# Mus musculus Rabl2 Rab-like protein 2A

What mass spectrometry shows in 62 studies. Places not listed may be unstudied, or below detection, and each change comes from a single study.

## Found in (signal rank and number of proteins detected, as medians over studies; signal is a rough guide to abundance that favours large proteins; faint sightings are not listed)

calvaria — #630 of 4600 (1 study)
IMG microglial cells — #1300 of 8100 (1 study)
embryo head — #2000 of 7400 (1 study)
forearm bone — #2100 of 6400 (1 study)
pelvis — #2200 of 6100 (1 study)
olfactory bulb — #1600 of 2800 (1 study)
head — #2700 of 5800 (1 study)
testis — #3300 of 8400 (5 studies, 2300 to 6000)
anterior presomitic mesoderm — #3200 of 7500 (1 study)
posterior presomitic mesoderm — #3300 of 7400 (1 study)
somites — #3300 of 7500 (1 study)
neural progenitor cells — #3100 of 6300 (1 study)
round spermatids — #3200 of 6100 (2 studies, 2900 to 3500)
femur — #3300 of 6200 (1 study)
primary neurons — #4300 of 9200 (1 study)
spinal cord stem cell cultures — #4000 of 7700 (1 study)
retina — #3600 of 6100 (3 studies, 3300 to 4200)
embryo — #3600 of 5700 (1 study)
cardiac outflow tract — #3800 of 6200 (1 study)
embryonic fibroblasts — #4400 of 7800 (4 studies, 1200 to 6000)
mIMCD3 cells — #3700 of 5500 (1 study)
cerebellum — #3800 of 5500 (1 study)
hippocampus — #4600 of 8000 (2 studies, 4000 to 5100)
cerebral cortex — #4600 of 7800 (2 studies, 4200 to 5100)
forebrain — #4600 of 7600 (1 study)
brain — #4500 of 7400 (6 studies, 2300 to 6600)
podocytes — #4500 of 7400 (1 study)
embryonic cerebral cortex — #4200 of 6200 (2 studies, 3600 to 4900)
astrocytes — #4500 of 6800 (2 studies, 4100 to 4900)
ML-1 cells — #4600 of 7000 (1 study)
spinal cord — #4600 of 6900 (1 study)
cortical neurons — #4600 of 6900 (1 study)
thalamus — #5200 of 8800 (1 study)
ovary — #4900 of 7900 (1 study)
kidney glomerulus — #5300 of 8800 (1 study)
blood progenitor cells — #5300 of 8300 (1 study)
lung — #5400 of 8400 (3 studies, 4600 to 6100)

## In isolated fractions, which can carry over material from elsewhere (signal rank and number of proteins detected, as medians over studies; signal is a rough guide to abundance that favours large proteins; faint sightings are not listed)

striatum, synaptosomes — #1600 of 7800 (1 study)

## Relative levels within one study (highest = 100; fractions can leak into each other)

fractions of neural stem cells: cytosol 100, whole 64, nucleus 19

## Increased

CD8+ T cells from wild-type mice | CD3/CD28 stimulation for 48 h vs not stimulated, Foxk1 knockout | quantified only in KO 48 h (n=4)
quiescent primary lung fibroblasts from mice, grown to confluence in culture | 32 °C vs 37 °C, both in 350 mOsm/l medium | 1.8× (n=2)
retina of mice | Ddx41 KI/KI knock-in vs wild type | 1.6× (n=3)
sorted male germ cells from mouse testis | early pachytene vs zygotene spermatocytes | 2.4× (n=3)

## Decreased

splenic follicular B cells from mice, sorted and activated in culture with anti-IgM and IL-4 for 24 h | Myc knockout vs control | 2.8× (n=3)
brain of C57BL/6J mice | 4 weeks vs 1 week of age | 1.5× (n=9)
mouse embryonic fibroblasts and early iPSC colonies during reprogramming with Yamanaka factors | CYLD-deficient vs wild-type, day 3 of reprogramming | 1.8× (n=3)
mouse MBEC4 brain microvascular endothelial cells | low arginine vs normal arginine medium, both with DMSO | 1.7× (n=3)
mouse MBEC4 brain microvascular endothelial cells | low arginine vs normal arginine medium, both with GCN2iB | 1.6× (n=3)
allograft tumors of mouse melanoma cells grown in C57BL/6 mice | Ndufs4 knockout vs non-targeting control | 1.5× (n=4)
testis of six-week-old male C57 mice | NHWD870 (4 mg/kg, 3 weeks) vs untreated | 1.6× (n=3)

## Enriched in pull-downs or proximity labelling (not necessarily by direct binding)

anti-FLAG pull-downs from Atg7 knockout mouse embryonic fibroblasts | ATG7(2) pull-down vs empty vector pull-down | quantified only in ATG7(2) bait (n=3)
lysosome immunoprecipitates from liver of adult mice | LysoTag (L+) lysosome IP vs control (L-) IP | 150× (n=3)

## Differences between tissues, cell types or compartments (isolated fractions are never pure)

mouse neural stem cells | nucleus vs whole cell input | 3.2× lower (n=4)
mouse neural stem cells | nucleus vs cytosol | 5.1× lower (n=4)

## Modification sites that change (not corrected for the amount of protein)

S221 phosphorylation (E9Q9D5): quiescent primary lung fibroblasts from mice, grown to confluence in culture | 450 mOsm/l medium vs 350 mOsm/l control, both at 37 °C | 1.4× lower (n=2)
S221 phosphorylation (E9Q9D5): quiescent primary lung fibroblasts from mice, grown to confluence in culture | 32 °C vs 37 °C, both in 350 mOsm/l medium | 2.7× higher (n=2)